== Rattus norvegicus Zinc transporter SLC39A7 (Slc39a7) ==

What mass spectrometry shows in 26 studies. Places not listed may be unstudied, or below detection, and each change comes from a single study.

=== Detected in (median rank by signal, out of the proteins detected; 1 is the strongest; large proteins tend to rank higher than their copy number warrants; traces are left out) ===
- primary hepatocytes: rank 870 of 2200 (1 study)
- submandibular gland: rank 1300 of 4700 (1 study)
- cultured neuronal cells: rank 1500 of 6300 (1 study)
- R28 cells: rank 1400 of 4200 (1 study)
- oligodendrocyte precursor cells: rank 1300 of 3400 (1 study)
- cardiac fibroblasts: rank 1300 of 2800 (1 study)
- bone marrow mesenchymal stromal cells: rank 2400 of 7300 (1 study)
- hippocampus: rank 3100 of 8000 (3 studies, 2800 to 4800)
- liver: rank 2600 of 5400 (2 studies, 2100 to 3000)
- INS-1 cells: rank 2700 of 5000 (1 study)
- lateral septum: rank 2300 of 3800 (1 study)
- nucleus accumbens: rank 2600 of 4600 (1 study)
- PC12 cells: rank 2300 of 3600 (1 study)
- cortical neurons: rank 2700 of 4700 (1 study)
- medial prefrontal cortex: rank 2700 of 4500 (1 study)
- heart: rank 3400 of 6500 (2 studies, 2800 to 3900)
- cardiomyocytes: rank 3000 of 4700 (2 studies, 2500 to 3500)
- NR8383 cells: rank 3400 of 6000 (1 study)
- neurointermediate lobe of pituitary: rank 3800 of 7400 (2 studies, 3100 to 4600)
- INS-1E cells: rank 4700 of 10000 (1 study)
- frontal cortex: rank 4700 of 6700 (1 study)

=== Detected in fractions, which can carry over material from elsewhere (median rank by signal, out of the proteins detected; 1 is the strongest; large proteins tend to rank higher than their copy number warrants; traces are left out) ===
- L6 myoblasts, membranes: rank 1400 of 6200 (1 study)
- INS-1E cells, membranes: rank 2500 of 9300 (1 study)

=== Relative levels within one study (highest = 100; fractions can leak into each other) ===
- fractions of INS-1E cells: membranes 100, nucleus 65, whole 33

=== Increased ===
- angiotumoroids of primary rat breast tumor cells co-cultured with adipose-derived microvascular fragments in low-attachment culture vs spheroids of rat adipose-derived microvascular fragments grown in low-attachment culture; angiotumoroid (tumor cells plus microvascular fragments) vs microvascular fragment spheroid: 2x (n=4)

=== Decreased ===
- membrane-enriched fraction of rat L6 myoblast cell line differentiated into myotubes; 3 days of differentiation vs undifferentiated myoblasts: 1.4x (n=3)
- membrane-enriched fraction of rat L6 myoblast cell line differentiated into myotubes; 7-day myotubes vs undifferentiated myoblasts: 1.8x (n=3)

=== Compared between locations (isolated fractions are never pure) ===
- Rattus norvegicus; cardiac fibroblasts vs cardiomyocytes: 2.7x higher (n=3)
- Rattus norvegicus INS-1E cells; membrane fraction vs total lysate: 2.3x higher (n=3)
- Rattus norvegicus INS-1E cells; nucleus vs total lysate: 1.8x higher (n=3)